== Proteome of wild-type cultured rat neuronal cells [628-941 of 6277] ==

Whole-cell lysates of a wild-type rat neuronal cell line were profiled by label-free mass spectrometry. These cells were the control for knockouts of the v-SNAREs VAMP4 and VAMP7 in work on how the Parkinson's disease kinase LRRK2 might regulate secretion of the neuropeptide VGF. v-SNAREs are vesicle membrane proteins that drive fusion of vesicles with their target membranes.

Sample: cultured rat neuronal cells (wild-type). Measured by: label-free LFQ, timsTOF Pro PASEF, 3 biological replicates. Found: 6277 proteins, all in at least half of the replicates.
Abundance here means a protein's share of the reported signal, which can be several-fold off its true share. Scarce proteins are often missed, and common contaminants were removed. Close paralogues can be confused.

gene name	name	amount (%)
Vcl	Vinculin	0.034
Copb1	Coatomer subunit beta	0.034
Rpl12	Large ribosomal subunit protein uL11	0.034
Sccpdh	Saccharopine dehydrogenase-like oxidoreductase	0.034
Glrx3	Glutaredoxin-3	0.034
Copg1	Coatomer subunit gamma-1	0.034
Scg3	Secretogranin-3	0.034
Rap1b	Ras-related protein Rap-1b	0.034
Eprs1	Bifunctional glutamate/proline--tRNA ligase	0.034
Dhrs7	Dehydrogenase/reductase 7	0.034
Ppm1e	Protein phosphatase 1E	0.034
Sec23a	Protein transport protein SEC23	0.034
Nudc	Nuclear migration protein nudC	0.034
Chordc1	Cysteine and histidine-rich domain-containing protein 1	0.034
Gba	Glucosylceramidase	0.034
Acyp1	Acylphosphatase	0.034
Dars1	Aspartate--tRNA ligase, cytoplasmic	0.034
Alg2	Alpha-1,3/1,6-mannosyltransferase ALG2	0.034
Ube2i	SUMO-conjugating enzyme UBC9	0.034
Cacybp	Calcyclin-binding protein	0.033
Rars1	Arginine--tRNA ligase, cytoplasmic	0.033
Ddx17	RNA helicase	0.033
NET	Transporter	0.033
Xpo1	Exportin-1	0.033
Gstm7	Glutathione S-transferase Mu 7	0.033
Farsb	Phenylalanine--tRNA ligase beta subunit	0.033
Lap3	Cytosol aminopeptidase	0.033
Atl3	Atlastin GTPase 3	0.033
Srsf1	Serine/arginine-rich splicing factor 1	0.033
Cse1l	Exportin-2	0.033
H1-0	Histone H1.0	0.033
Gspt1	G1 to S phase transition 1	0.033
G6pc	Amine oxidase	0.033
Ptgr1	Prostaglandin reductase 1	0.033
Gsr	Glutathione reductase	0.033
Cbx3	Chromobox 3	0.033
Ap2m1	AP-2 complex subunit mu	0.033
Slc1a4	Amino acid transporter	0.033
Psmd5	26S proteasome non-ATPase regulatory subunit 5	0.033
Akap17b	A kinase (PRKA) anchor protein 17B	0.033
Napb	Beta-soluble NSF attachment protein	0.033
Dpp3	Dipeptidyl peptidase 3	0.033
Adk	Adenosine kinase	0.032
Dnm1	Dynamin-1	0.032
Lrpprc	Leucine-rich PPR motif-containing protein, mitochondrial	0.032
Psmb7	Proteasome subunit beta type-7	0.032
Tuba4a	Tubulin alpha-4A chain	0.032
Ndufa4l2	NDUFA4, mitochondrial complex associated like 2	0.032
Actr3	Actin-related protein 3	0.032
Pura	Transcriptional activator protein Pur-alpha	0.032
Syt1	Synaptotagmin-1	0.032
Psmb6	Proteasome subunit beta type-6	0.032
Ipo5	Importin 5	0.032
Aars1	Alanine--tRNA ligase, cytoplasmic	0.032
Eif4g1	Eukaryotic translation initiation factor 4 gamma 1	0.032
Adrm1	Proteasomal ubiquitin receptor ADRM1	0.032
Cmpk1	UMP-CMP kinase	0.032
Pcmt1	Protein-L-isoaspartate(D-aspartate) O-methyltransferase	0.032
Tmpo	Lamina-associated polypeptide 2, isoform beta	0.032
Arl1	ADP-ribosylation factor-like protein 1	0.032
Gstm5	Glutathione S-transferase Mu 5	0.032
Phb1	Prohibitin 1	0.032
Csnk2a1	Casein kinase II subunit alpha	0.032
Api5	Apoptosis inhibitor 5	0.032
Atad1	Outer mitochondrial transmembrane helix translocase	0.032
Ivd	Isovaleryl-CoA dehydrogenase, mitochondrial	0.031
Eif3e	Eukaryotic translation initiation factor 3 subunit E	0.031
Ndufs1	NADH-ubiquinone oxidoreductase 75 kDa subunit, mitochondrial	0.031
Clu	Clusterin	0.031
Pcbp3	Poly(RC) binding protein 3	0.031
Srsf3	Serine/arginine-rich splicing factor 3	0.031
Trpv2	Transient receptor potential cation channel subfamily V member 2	0.031
Alcam	CD166 antigen	0.031
Ppp2r4	Serine/threonine-protein phosphatase 2A activator	0.031
Cpsf3	Cleavage and polyadenylation specificity factor subunit 3	0.031
Wbp2	WW domain-binding protein 2	0.031
Nap1l1	Nucleosome assembly protein 1-like 1	0.031
Sf1	Splicing factor 1	0.031
Impa1	Inositol monophosphatase 1	0.031
Hnrnpa0	Heterogeneous nuclear ribonucleoprotein A0	0.031
Scamp1	Secretory carrier-associated membrane protein 1	0.031
Slc25a12	Electrogenic aspartate/glutamate antiporter SLC25A12, mitochondrial	0.031
Ndufa8	NADH dehydrogenase [ubiquinone] 1 alpha subcomplex subunit 8	0.031
Prkra	Interferon-inducible double-stranded RNA-dependent protein kinase activator A	0.03
Sugt1	Protein SGT1 homolog	0.03
Acox1	Peroxisomal acyl-coenzyme A oxidase 1	0.03
Pfkm	ATP-dependent 6-phosphofructokinase, muscle type	0.03
Dpysl5	Dihydropyrimidinase-related protein 5	0.03
Cul7	Cullin-7	0.03
Echdc1	Ethylmalonyl-CoA decarboxylase	0.03
Psmd12	26S proteasome non-ATPase regulatory subunit 12	0.03
Eif4b	Eukaryotic translation initiation factor 4B	0.03
Eif4e	Eukaryotic translation initiation factor 4E	0.03
Lpl	Lipoprotein lipase	0.03
Epb41l3	Erythrocyte membrane protein band 4.1-like 3	0.03
Psmc2	26S proteasome regulatory subunit 7	0.03
Mybbp1a	Myb-binding protein 1A	0.03
Ncam2	Neural cell adhesion molecule 2	0.03
Map2k1	Dual specificity mitogen-activated protein kinase kinase 1	0.03
Ifitm2	Interferon induced transmembrane protein 3	0.03
Ckb	Creatine kinase B-type	0.03
Acss2	Propionate--CoA ligase	0.03
Dync1i2	Cytoplasmic dynein 1 intermediate chain 2	0.03
Cdc37	Hsp90 co-chaperone Cdc37	0.03
Ddx1	ATP-dependent RNA helicase DDX1	0.03
Ctsl	Procathepsin L	0.03
Trappc13	Trafficking protein particle complex subunit 13	0.03
Ppid	Peptidyl-prolyl cis-trans isomerase D	0.03
Calu	Calumenin	0.029
Prdx6	Peroxiredoxin-6	0.029
Flna		0.029
Naa16	N(alpha)-acetyltransferase 16, NatA auxiliary subunit	0.029
Ptprn	Receptor-type tyrosine-protein phosphatase-like N	0.029
Pcnp	PEST proteolytic signal-containing nuclear protein	0.029
Tubb6		0.029
Tfrc	Transferrin receptor protein 1	0.029
Thop1	Thimet oligopeptidase	0.029
Oat	Ornithine aminotransferase, mitochondrial	0.029
Xpnpep1	Xaa-Pro aminopeptidase 1	0.029
Shmt2	Serine hydroxymethyltransferase	0.029
Slc25a24	Mitochondrial adenyl nucleotide antiporter SLC25A24	0.029
Immt	MICOS complex subunit Mic60	0.029
Asl	Argininosuccinate lyase	0.029
Acy1a	Aminoacylase-1A	0.029
Ctsa		0.029
AABR07048397.1	RRM domain-containing protein	0.029
Fubp1	Far upstream element-binding protein 1	0.029
Nipbl	Nipped-B protein	0.029
Npepps	Aminopeptidase	0.029
Cndp2	Cytosolic non-specific dipeptidase	0.029
Cfl2	Cofilin 2	0.029
Snrpb2	Small nuclear ribonucleoprotein polypeptide B2	0.029
Gss	Glutathione synthetase	0.029
Timm50	Mitochondrial import inner membrane translocase subunit TIM50	0.029
Hsd17b10	3-hydroxyacyl-CoA dehydrogenase type-2	0.028
Dcun1d5	DCN1-like protein 5	0.028
Isyna1	Inositol-3-phosphate synthase 1	0.028
Mapk1	Mitogen-activated protein kinase 1	0.028
Pde12	2',5'-phosphodiesterase 12	0.028
Ppp1r12c	Protein phosphatase 1 regulatory subunit	0.028
Acsl4	Long-chain-fatty-acid--CoA ligase 4	0.028
Aldh3a2	Aldehyde dehydrogenase family 3 member A2	0.028
Dnm1l	Dynamin-1-like protein	0.028
Dnaja1	DnaJ homolog subfamily A member 1	0.028
Copa	Coatomer subunit alpha	0.028
Srp14	Signal recognition particle 14 kDa protein	0.028
Pcbd1	Pterin-4-alpha-carbinolamine dehydratase	0.028
Pin1	Peptidyl-prolyl cis-trans isomerase	0.028
Nit2	Omega-amidase NIT2	0.028
Iars2	Isoleucine--tRNA ligase, mitochondrial	0.028
Dnajc5	DnaJ homolog subfamily C member 5	0.028
Scarb2	Lysosome membrane protein 2	0.028
Dazap1	DAZ-associated protein 1	0.028
Tma7	Translation machinery associated 7 homolog	0.028
Prpf19	Pre-mRNA-processing factor 19	0.028
Gsta4	Glutathione S-transferase alpha-4	0.028
Cadps	Calcium-dependent secretion activator 1	0.028
Ube2m		0.028
Rtcb	RNA-splicing ligase RtcB homolog	0.028
Tspan6	Tetraspanin	0.028
Hook3		0.027
Khsrp	Far upstream element-binding protein 2	0.027
Etfb	Electron transfer flavoprotein subunit beta	0.027
Cap1	Adenylyl cyclase-associated protein 1	0.027
Rpl27a	Large ribosomal subunit protein uL15	0.027
Blvra	Biliverdin reductase A	0.027
Hdgfl2	Hepatoma-derived growth factor-related protein 2	0.027
Ilf2	Interleukin enhancer-binding factor 2	0.027
Sec61a1	Protein transport protein Sec61 subunit alpha isoform 1	0.027
Psmd13	26S proteasome non-ATPase regulatory subunit 13	0.027
Tpp1	Tripeptidyl-peptidase 1	0.027
Rbbp7	Histone-binding protein RBBP7	0.027
Slc16a3	Monocarboxylate transporter 4	0.027
Ufd1	Ubiquitin recognition factor in ER-associated degradation protein 1	0.027
Ckmt1	Creatine kinase U-type, mitochondrial	0.027
Mesd	LRP chaperone MESD	0.027
Hsd17b12	Very-long-chain 3-oxoacyl-CoA reductase	0.027
Eif4a3	Eukaryotic initiation factor 4A-III	0.027
Fbxo2	Neural F box protein NFB42	0.027
Pfdn2	Prefoldin subunit 2	0.027
Srsf7	Serine/arginine-rich splicing factor 7	0.027
Cst3	Cystatin-C	0.027
Hnrnpf	Heterogeneous nuclear ribonucleoprotein F	0.027
Kars1	Lysine--tRNA ligase	0.027
Txndc5	Thioredoxin domain-containing protein 5	0.027
Lman1	Protein ERGIC-53	0.027
Plec	Plectin	0.027
Rbx1	E3 ubiquitin-protein ligase RBX1	0.027
Gstk1	Glutathione S-transferase kappa 1	0.027
Eif3g	Eukaryotic translation initiation factor 3 subunit G	0.026
Hnrnpl	Heterogeneous nuclear ribonucleoprotein L	0.026
Dynll2	Dynein light chain 2, cytoplasmic	0.026
Psmd1	26S proteasome non-ATPase regulatory subunit 1	0.026
Plxnb2	Plexin B2	0.026
Stt3a	Dolichyl-diphosphooligosaccharide--protein glycosyltransferase subunit STT3A	0.026
Kif5b	Kinesin-1 heavy chain	0.026
Epdr1	Mammalian ependymin-related protein 1	0.026
Bub3	BUB3 mitotic checkpoint protein	0.026
Ufm1	Ubiquitin-fold modifier 1	0.026
Gls	Glutaminase kidney isoform, mitochondrial	0.026
Psmd8	26S proteasome non-ATPase regulatory subunit 8	0.026
Ctnna1	Catenin alpha-1	0.026
Nedd8	Ubiquitin-like protein NEDD8	0.026
Ipo7	Importin 7	0.026
Csnk2b	Casein kinase II subunit beta	0.026
Rangap1	RAN GTPase activating protein 1	0.026
Ssr1	Translocon-associated protein subunit alpha	0.026
Aldh7a1	Alpha-aminoadipic semialdehyde dehydrogenase	0.026
Tsnax	Translin-associated protein X	0.026
Vwa5al1	von Willebrand factor A domain-containing protein 5A	0.026
Usp24	Ubiquitin carboxyl-terminal hydrolase	0.026
Slc36a1	Proton-coupled amino acid transporter 1	0.026
Ezr	Ezrin	0.026
Ssr4	Translocon-associated protein subunit delta	0.026
Rcn1	Reticulocalbin-1	0.026
Aimp1	Aminoacyl tRNA synthetase complex-interacting multifunctional protein 1	0.026
Rtca	RNA 3'-terminal phosphate cyclase	0.025
Etf1	Eukaryotic peptide chain release factor subunit 1	0.025
Bag6	Large proline-rich protein BAG6	0.025
Cyp51a1	Lanosterol 14-alpha demethylase	0.025
Xiap	E3 ubiquitin-protein ligase XIAP	0.025
Stx7	Syntaxin-7	0.025
Prkacb	cAMP-dependent protein kinase catalytic subunit beta	0.025
Mthfd1l	Monofunctional C1-tetrahydrofolate synthase, mitochondrial	0.025
Lrsam1	Leucine rich repeat and sterile alpha motif containing 1	0.025
Sar1a	small monomeric GTPase	0.025
Ndufa9	NADH dehydrogenase [ubiquinone] 1 alpha subcomplex subunit 9, mitochondrial	0.025
Ap2a2	AP-2 complex subunit alpha-2	0.025
Rab5b	small monomeric GTPase	0.025
Sdhc	Succinate dehydrogenase cytochrome b560 subunit, mitochondrial	0.025
Sfxn3	Sideroflexin-3	0.025
Atp6v0c	V-type proton ATPase 16 kDa proteolipid subunit c	0.025
Tnpo1	Transportin-1	0.025
Ahsa1	Activator of 90 kDa heat shock protein ATPase homolog 1	0.025
Eml2	Echinoderm microtubule-associated protein-like 2	0.025
Parp3		0.025
U2af2	Splicing factor U2AF subunit	0.025
Snrpb	Small nuclear ribonucleoprotein-associated protein B	0.025
Acp2	Lysosomal acid phosphatase	0.025
Dnaja2	DnaJ homolog subfamily A member 2	0.025
Lman2	Lman2 protein	0.025
Afdn	Afadin	0.024
Ubap2l		0.024
Pfas	Phosphoribosylformylglycinamidine synthase	0.024
Mapre2	Microtubule-associated protein RP/EB family member 2	0.024
Oxct1	Succinyl-CoA:3-ketoacid coenzyme A transferase 1, mitochondrial	0.024
Uba2	SUMO-activating enzyme subunit 2	0.024
Rab21	Ras-related protein Rab-21	0.024
Arf5	ADP-ribosylation factor 5	0.024
Snrnp70		0.024
Cstb	Cystatin-B	0.024
Cat	Catalase	0.024
Copb2	Coatomer subunit beta'	0.024
Arpc4		0.024
Capzb	F-actin-capping protein subunit beta	0.024
Sirt7	NAD-dependent protein deacetylase sirtuin-7	0.024
Aimp2	Aminoacyl tRNA synthase complex-interacting multifunctional protein 2	0.024
Vps45	Vacuolar protein sorting-associated protein 45	0.024
Gnas	Guanine nucleotide-binding protein G(s) subunit alpha isoforms XLas	0.024
Agfg1	Arf-GAP domain and FG repeat-containing protein 1	0.024
Rrbp1	Ribosome-binding protein 1	0.024
Scn3b	Sodium channel regulatory subunit beta-3	0.024
Pdia4	Protein disulfide-isomerase A4	0.024
Dlst	Dihydrolipoyllysine-residue succinyltransferase component of 2-oxoglutarate dehydrogenase complex, mitochondrial	0.024
Sae1	SUMO-activating enzyme subunit 1	0.024
Letm1	Mitochondrial proton/calcium exchanger protein	0.024
Mbnl2	Muscleblind-like protein 2	0.024
Nampt	Nicotinamide phosphoribosyltransferase	0.024
Ephx1	Epoxide hydrolase 1	0.024
Dync1li2	Cytoplasmic dynein 1 light intermediate chain 2	0.024
Rpl24	Large ribosomal subunit protein eL24	0.024
Cab39	Calcium binding protein 39	0.024
Ncoa2	Nuclear receptor coactivator 2	0.023
Pam	Peptidylglycine alpha-amidating monooxygenase	0.023
Grb2	Growth factor receptor-bound protein 2	0.023
Txnrd1	Thioredoxin reductase 1, cytoplasmic	0.023
Vbp1		0.023
Luc7l2	RNA-binding protein Luc7-like	0.023
Phpt1		0.023
Arcn1	Coatomer subunit delta	0.023
Ppm1g	Protein phosphatase 1G	0.023
Pir	Pirin	0.023
Atp5if1	ATPase inhibitor, mitochondrial	0.023
Echs1	Enoyl-CoA hydratase, mitochondrial	0.023
Kdelr1	ER lumen protein-retaining receptor 1	0.023
Apeh	Acylamino-acid-releasing enzyme	0.023
Idh3g	Isocitrate dehydrogenase [NAD] subunit gamma 1, mitochondrial	0.023
Mat2a	S-adenosylmethionine synthase isoform type-2	0.023
Sgpl1	Sphingosine-1-phosphate lyase 1	0.023
Eml4	Echinoderm microtubule-associated protein-like 4	0.023
G6pdx	Glucose-6-phosphate 1-dehydrogenase	0.023
Lxn	Latexin	0.023
P56571	ES1 protein homolog, mitochondrial	0.023
Pfdn6	Prefoldin subunit 6	0.023
Nploc4	Nuclear protein localization protein 4 homolog	0.023
Atl1	Atlastin-1	0.023
Atp2a2	Sarcoplasmic/endoplasmic reticulum calcium ATPase 2	0.023
Snx2	Sorting nexin-2	0.023
Hdac2	Histone deacetylase	0.023
Por	NADPH--cytochrome P450 reductase	0.023
Ero1a	ERO1-like protein alpha	0.023
Tial1	Nucleolysin TIAR	0.023
Abce1	ATP binding cassette subfamily E member 1	0.023
Hip1	Huntingtin interacting protein 1	0.023
Twf1	Twinfilin-1	0.023
Nup153	Nuclear pore complex protein Nup153	0.023
Abcd3	ATP-binding cassette sub-family D member 3	0.023
Tbcb	Tubulin-folding cofactor B	0.023
Pdlim5	PDZ and LIM domain protein 5	0.023
Pcna	Proliferating cell nuclear antigen	0.023
Nln	Neurolysin, mitochondrial	0.023
Ykt6	Synaptobrevin homolog YKT6	0.022
Ppp2cb	Serine/threonine-protein phosphatase 2A catalytic subunit beta isoform	0.022
Septin6	Septin	0.022